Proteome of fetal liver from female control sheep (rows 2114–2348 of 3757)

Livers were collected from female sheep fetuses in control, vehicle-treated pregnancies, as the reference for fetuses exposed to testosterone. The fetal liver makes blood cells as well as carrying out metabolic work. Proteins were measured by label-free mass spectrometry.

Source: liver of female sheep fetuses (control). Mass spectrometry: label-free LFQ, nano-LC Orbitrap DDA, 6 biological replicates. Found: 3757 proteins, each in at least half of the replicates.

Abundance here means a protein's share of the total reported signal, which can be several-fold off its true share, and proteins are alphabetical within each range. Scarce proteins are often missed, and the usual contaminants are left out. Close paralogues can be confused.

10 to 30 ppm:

| gene name | description | organism |
| --- | --- | --- |
| A2M | Alpha-2-macroglobulin | Bos taurus |
| AAMDC | Mth938 domain-containing protein | Bos taurus |
| AASS | Alpha-aminoadipic semialdehyde synthase, mitochondrial | Bos taurus |
| ABCB10 | ATP binding cassette subfamily B member 10 | Bos taurus |
| ACACA | Acetyl-CoA carboxylase 1 | Ovis aries |
| ACADL | Acyl-Coenzyme A dehydrogenase, long chain | Bos taurus |
| ACBD3 | Acyl-CoA binding domain containing 3 | Ovis aries |
| ACMSD | Aminocarboxymuconate semialdehyde decarboxylase | Ovis aries |
| ACOT6 | Uncharacterized protein | Bos taurus |
| ACTR1B | Beta-centractin | Bos taurus |
| AHCYL1 | Adenosylhomocysteinase | Ovis aries |
| APOC3 | Apolipoprotein C-III | Bos taurus |
| AQR | Aquarius intron-binding spliceosomal factor | Equus caballus |
| ARHGEF1 | Rho guanine nucleotide exchange factor 1 | Ovis aries |
| ARL3 | ADP-ribosylation factor-like protein 3 | Bos taurus |
| ARPC5L | Actin-related protein 2/3 complex subunit 5-like protein | Bos taurus |
| ATP5C1 | ATP synthase subunit gamma | Sus scrofa |
| ATP6V1G1 | V-type proton ATPase subunit G | Ovis aries |
| ATXN2L | Uncharacterized protein | Bos taurus |
| AUP1 | Ancient ubiquitous protein 1 isoform 2 | Bos taurus |
| B7TYH6 | NADH dehydrogenase 1 alpha subcomplex | Ovis aries |
| BAG2 | BAG family molecular chaperone regulator 2 | Bos taurus |
| BAX | Apoptosis regulator BAX | Bos taurus |
| BUD31 | Protein BUD31 homolog | Bos taurus |
| C19orf66 | Chromosome 19 open reading frame 66 | Ovis aries |
| C2orf72 | Chromosome 2 open reading frame 72 | Bos taurus |
| CAMSAP3 | Calmodulin regulated spectrin associated protein family member 3 | Bos taurus |
| CASP4 | Caspase 4 | Ovis aries |
| CASP7 | Caspase 7 | Capra hircus |
| CD2AP | CD2 associated protein | Bos taurus |
| CD59 | CD59 glycoprotein | Ovis aries |
| CDA | Cytidine deaminase | Sus scrofa |
| CDC5L | Cell division cycle 5 like | Ovis aries |
| CDKN1C | Cyclin-dependent kinase inhibitor 1C | Sus scrofa |
| CEP192 | Uncharacterized protein | Ovis aries |
| CETN2 | Centrin-2 | Bos taurus |
| CGNL1 | Cingulin like 1 | Ovis aries |
| CHMP5 | Charged multivesicular body protein 5-like protein | Bos taurus |
| CIRBP | Uncharacterized protein | Sus scrofa |
| CLYBL | Citrate lyase beta like | Ovis aries |
| COG4 | Conserved oligomeric Golgi complex subunit 4 | Bos taurus |
| COL6A3 | Collagen type VI alpha 3 chain | Bos taurus |
| COQ8A | Coenzyme Q8A | Sus scrofa |
| CORO7 | Coronin-7 | Bos taurus |
| COX5B | Cytochrome c oxidase subunit 5B, mitochondrial | Bos taurus |
| COX7A2 | Cytochrome c oxidase subunit 7A2, mitochondrial | Bos taurus |
| CPM | Carboxypeptidase M | Sus scrofa |
| CPNE3 | Copine 3 | Ovis aries |
| CRELD2 | Cysteine rich with EGF like domains 2 | Ovis aries |
| CSNK1A1 | Casein kinase I isoform alpha | Ovis aries |
| CSNK2A2 | Casein kinase II subunit alpha' | Bos taurus |
| CSRP1 | Cysteine and glycine rich protein 1 | Ovis aries |
| CSTB | Cystatin-B | Ovis aries |
| CTBP2 | C-terminal-binding protein 2 | Bos taurus |
| CTNNBL1 | Beta-catenin-like protein 1 | Bos taurus |
| CUL1 | Cullin 1 | Equus caballus |
| CYBB | Cytochrome b-245 beta chain | Ovis aries |
| CYP8B1 | Cytochrome P450 family 8 subfamily B member 1 | Ovis aries |
| DCUN1D1 | DCN1-like protein | Bos taurus |
| DIDO1 | Death inducer-obliterator 1 | Ovis aries |
| DLEC1 | Deleted in lung and esophageal cancer 1 | Bos taurus |
| DLG3 | Discs large MAGUK scaffold protein 3 | Sus scrofa |
| DMTN | Dematin | Bos taurus |
| DNAJB1 | DnaJ homolog subfamily B member 1 | Bos taurus |
| DNAJB11 | DnaJ-like protein subfamily B member 11-like protein | Equus caballus |
| DNAJC8 | DnaJ heat shock protein family (Hsp40) member C8 | Equus caballus |
| DPY19L1 | Dpy-19 like 1 | Bos taurus |
| DRG1 | Developmentally-regulated GTP-binding protein 1 | Bos taurus |
| DSP | Desmoplakin | Ovis aries |
| DYNC1H1 | Uncharacterized protein | Bos taurus |
| DYNC1I2 | Cytoplasmic dynein 1 intermediate chain 2 | Bos taurus |
| E1BA06 | Hypoxanthine phosphoribosyltransferase | Bos taurus |
| EHD2 | EH-domain containing 2 | Bos taurus |
| ENTPD8 | Ectonucleoside triphosphate diphosphohydrolase 8 | Bos taurus |
| EPB41L4B | Erythrocyte membrane protein band 4.1 like 4B | Bos taurus |
| ETFA | Electron transfer flavoprotein alpha subunit | Equus caballus |
| FAM136A | Protein FAM136A | Bos taurus |
| FBLN1 | Fibulin-1 | Ovis aries |
| FKBP5 | Peptidylprolyl isomerase | Sus scrofa |
| FLAD1 | FAD synthase | Ovis aries |
| FNTA | Protein farnesyltransferase/geranylgeranyltransferase type-1 subunit alpha | Bos taurus |
| GALNS | Galactosamine (N-acetyl)-6-sulfatase | Ovis aries |
| GALNT14 | Polypeptide N-acetylgalactosaminyltransferase | Bos taurus |
| GATB | Glutamyl-tRNA(Gln) amidotransferase subunit B, mitochondrial | Ovis aries |
| GBA3 | Glucosylceramidase beta 3 (gene/pseudogene) | Ovis aries |
| GFM1 | Elongation factor G, mitochondrial | Ovis aries |
| GMPPA | GDP-mannose pyrophosphorylase A | Ovis aries |
| GNAQ | Guanine nucleotide-binding protein G(q) subunit alpha | Sus scrofa |
| GPHN | Uncharacterized protein | Sus scrofa |
| HACL1 | Uncharacterized protein | Sus scrofa |
| HBE1 | Hemoglobin subunit epsilon-1 | Capra hircus |
| HNRNPH2 | Heterogeneous nuclear ribonucleoprotein H2 | Bos taurus |
| HRG | Histidine rich glycoprotein | Ovis aries |
| HSD17B8 | Hydroxysteroid 17-beta dehydrogenase 8 | Ovis aries |
| I3LF41 | Uncharacterized protein | Sus scrofa |
| IPO11 | Importin 11 | Ovis aries |
| ITGB3 | Integrin beta | Bos taurus |
| KIF5B | Kinesin-like protein | Ovis aries |
| KPNA1 | Importin subunit alpha-5 | Bos taurus |
| KTN1 | Kinectin 1 | Ovis aries |
| LAMTOR5 | Ragulator complex protein LAMTOR5 | Bos taurus |
| LCN2 | Lipocalin 2 | Ovis aries |
| LGALS3 | Galectin | Ovis aries |
| LOC100064020 | Cytochrome P450 family 4 subfamily A member 11 | Equus caballus |
| LOC101104943 | Uncharacterized protein | Ovis aries |
| LOC101110202 | Uncharacterized protein | Ovis aries |
| LOC101114239 | Uncharacterized protein | Ovis aries |
| LOC101115345 | Uncharacterized protein | Ovis aries |
| LOC101118447 | UDP-glucuronosyltransferase | Ovis aries |
| LOC106990122 | Uncharacterized protein | Ovis aries |
| LSM5 | U6 snRNA-associated Sm-like protein LSm5 | Bos taurus |
| LUC7L | LUC7-like (S. cerevisiae) | Bos taurus |
| LYN | Tyrosine-protein kinase | Sus scrofa |
| MGAT1 | N-acetylglucosaminyltransferase I | Sus scrofa |
| MGC160092 | MGC160092 protein | Bos taurus |
| MGLL | Monoglyceride lipase | Ovis aries |
| MGST3 | Glutathione S-transferase 3, mitochondrial | Bos taurus |
| MMAB | Methylmalonic aciduria (cobalamin deficiency) cblB type | Ovis aries |
| MMP28 | Matrix metallopeptidase 28 | Sus scrofa |
| MRPL49 | Mitochondrial ribosomal protein L49 | Bos taurus |
| MRPS22 | Mitochondrial ribosomal protein S22 | Ovis aries |
| MRPS7 | Mitochondrial ribosomal protein S7 | Sus scrofa |
| MT-ATP8 | ATP synthase F(0) complex subunit 8 | Ovis aries |
| MTCH1 | MTCH1 protein | Bos taurus |
| MTR | Methionine synthase | Ovis aries |
| MYO1C | Myosin IC | Ovis aries |
| NAA11 | N(alpha)-acetyltransferase 11, NatA catalytic subunit | Bos taurus |
| NAA25 | N(alpha)-acetyltransferase 25, NatB auxiliary subunit | Bos taurus |
| NAPG | NSF attachment protein gamma | Ovis aries |
| NCAPD2 | Condensin complex subunit 1 | Ovis aries |
| NCL | Uncharacterized protein | Bos taurus |
| NDUFB10 | NADH:ubiquinone oxidoreductase subunit B10 | Ovis aries |
| NHP2 | H/ACA ribonucleoprotein complex subunit 2 | Bos taurus |
| NID1 | Nidogen 1 | Ovis aries |
| NID2 | Nidogen 2 | Ovis aries |
| NIF3L1 | NIF3-like protein 1 | Ovis aries |
| NUDT9 | ADP-ribose pyrophosphatase | Ovis aries |
| NUMB | NUMB, endocytic adaptor protein | Ovis aries |
| NUP210 | Nucleoporin 210 | Ovis aries |
| NUSAP1 | Nucleolar and spindle associated protein 1 | Ovis aries |
| OSTF1 | Osteoclast-stimulating factor 1 | Bos taurus |
| PABPN1 | Polyadenylate-binding protein 2 | Bos taurus |
| PAFAH1B2P68402 | Platelet-activating factor acetylhydrolase IB subunit alpha2 | Bos taurus |
| PAPSS2 | Uncharacterized protein | Ovis aries |
| PCCA | PCCA protein | Bos taurus |
| PDS5B | PDS5 cohesin associated factor B | Sus scrofa |
| PDXP | Pyridoxal phosphatase | Ovis aries |
| PEX14 | Peroxisomal biogenesis factor 14 | Sus scrofa |
| PEX19 | Peroxisomal biogenesis factor 19 | Ovis aries |
| PFDN1 | Prefoldin subunit 1 | Bos taurus |
| PGPEP1 | Pyroglutamyl-peptidase I | Bos taurus |
| PHGDH | D-3-phosphoglycerate dehydrogenase | Bos taurus |
| PITPNA | Phosphatidylinositol transfer protein alpha isoform | Bos taurus |
| PLEK | Pleckstrin | Ovis aries |
| PLXNB2 | Plexin B2 | Bos taurus |
| PMPCB | Peptidase, mitochondrial processing beta subunit | Ovis aries |
| PNPT1 | Polyribonucleotide nucleotidyltransferase 1 | Bos taurus |
| pol | Pol polyprotein | Equine infectious anemia virus |
| POLR2B | DNA-directed RNA polymerase II subunit RPB2 | Bos taurus |
| POSTN | Periostin | Ovis aries |
| PPAT | Amidophosphoribosyltransferase | Bos taurus |
| PPCS | Phosphopantothenoylcysteine synthetase | Ovis aries |
| PPM1A | Protein phosphatase, Mg2+/Mn2+ dependent 1A | Sus scrofa |
| PRKAA1 | Non-specific serine/threonine protein kinase | Sus scrofa |
| PRPSAP2 | Phosphoribosyl pyrophosphate synthetase associated protein 2 | Ovis aries |
| PRRC2C | Proline rich coiled-coil 2C | Ovis aries |
| PSMD5 | 26S proteasome non-ATPase regulatory subunit 5 | Bos taurus |
| PSME3 | Proteasome activator complex subunit 3 | Sus scrofa |
| PSMG2 | Proteasome assembly chaperone 2 | Bos taurus |
| PSMG3 | Proteasome assembly chaperone 3 | Ovis aries |
| PTP4A2 | Uncharacterized protein | Bos taurus |
| PTPN11 | Tyrosine-protein phosphatase non-receptor type | Equus caballus |
| RAB1B | Ras-related protein Rab-1B | Bos taurus |
| RAD23A | RAD23 homolog A, nucleotide excision repair protein | Sus scrofa |
| RAE1 | mRNA export factor | Bos taurus |
| REEP5 | Receptor expression-enhancing protein | Ovis aries |
| RFC5 | Replication factor C subunit 5 | Bos taurus |
| RNASE4 | Ribonuclease 4 | Bos taurus |
| RNF168 | E3 ubiquitin-protein ligase RNF168 | Bos taurus |
| ROCK2 | Rho-associated protein kinase 2 | Sus scrofa |
| RPA2 | Replication protein A2 | Ovis aries |
| RPL37A | Large ribosomal subunit protein eL43 | Bos taurus |
| RPN1 | Dolichyl-diphosphooligosaccharide--protein glycosyltransferase subunit 1 | Sus scrofa |
| RRAS2 | RRAS2 protein | Bos taurus |
| RSL1D1 | Ribosomal L1 domain containing 1 | Ovis aries |
| RTCA | RNA 3'-terminal phosphate cyclase | Bos taurus |
| RTN4 | Reticulon | Ovis aries |
| SDHC | Succinate dehydrogenase cytochrome b560 subunit, mitochondrial | Bos taurus |
| SEC24B | SEC24 homolog B, COPII coat complex component | Ovis aries |
| SEPHS2 | Uncharacterized protein | Ovis aries |
| SF3A2 | Splicing factor 3A subunit 2 | Bos taurus |
| SHTN1 | Shootin 1 | Equus caballus |
| SMAP | Small acidic protein | Bos taurus |
| SMC2 | Structural maintenance of chromosomes protein | Ovis aries |
| SNX6 | Uncharacterized protein | Sus scrofa |
| SRP14 | Signal recognition particle 14 kDa protein | Bos taurus |
| SSBP1 | Single-stranded DNA-binding protein, mitochondrial | Bos taurus |
| ST3GAL6 | Type 2 lactosamine alpha-2,3-sialyltransferase | Bos taurus |
| STOML2 | Stomatin-like protein 2, mitochondrial | Bos taurus |
| STXBP2 | Syntaxin binding protein 2 | Bos taurus |
| TAGLN | Transgelin | Equus caballus |
| TAOK3 | TAO kinase 3 | Ovis aries |
| TBCEL | Tubulin folding cofactor E like | Equus caballus |
| THBS1 | Thrombospondin 1 | Capra hircus |
| THOC5 | THO complex subunit 5 homolog | Bos taurus |
| TIAL1 | TIA1 cytotoxic granule associated RNA binding protein like 1 | Equus caballus |
| TIMM44 | Mitochondrial import inner membrane translocase subunit TIM44 | Sus scrofa |
| TIMM50 | Mitochondrial import inner membrane translocase subunit TIM50 | Bos taurus |
| TMX1 | Thioredoxin-related transmembrane protein 1 | Bos taurus |
| TNS3 | Tensin 3 | Ovis aries |
| TPD52L2 | Tumor protein D52 like 2 | Bos taurus |
| TPMT | Thiopurine S-methyltransferase | Capra hircus |
| TRNT1 | tRNA nucleotidyl transferase 1 | Ovis aries |
| UBA2 | Ubiquitin like modifier activating enzyme 2 | Ovis aries |
| UBE2M | NEDD8-conjugating enzyme Ubc12 | Bos taurus |
| UBE2V2 | Ubiquitin-conjugating enzyme E2 variant 2 | Bos taurus |
| UBXN4 | UBX domain protein 4 | Ovis aries |
| UGT1A3 | UDP-glucuronosyltransferase | Ovis aries |
| UPF2 | UPF2, regulator of nonsense mediated mRNA decay | Equus caballus |
| USP11 | Ubiquitin specific peptidase 11 | Ovis aries |
| VARS2 | Valine--tRNA ligase, mitochondrial | Sus scrofa |
| VPS11 | VPS11, CORVET/HOPS core subunit | Ovis aries |
| VPS28 | Vacuolar protein sorting-associated protein 28 homolog | Bos taurus |
| VRTN | Vertnin | Sus scrofa |
| W5P1Y2 | Uncharacterized protein | Ovis aries |
| W5P6M0 | Uncharacterized protein | Ovis aries |
| W5PBY5 | Uncharacterized protein | Ovis aries |
| W5PHZ3 | UDP-glucuronosyltransferase | Ovis aries |
| WAPL | WAPL cohesin release factor | Sus scrofa |
| WASHC5 | WASH complex subunit 5 | Equus caballus |
| WDR43 | WD repeat domain 43 | Ovis aries |
| XRCC5 | X-ray repair cross complementing 5 | Ovis aries |
| XYLB | Xylulose kinase | Bos taurus |
| ZC3H15 | Zinc finger CCCH domain-containing protein 15 | Bos taurus |
| ZNF207 | Zinc finger protein 207 | Bos taurus |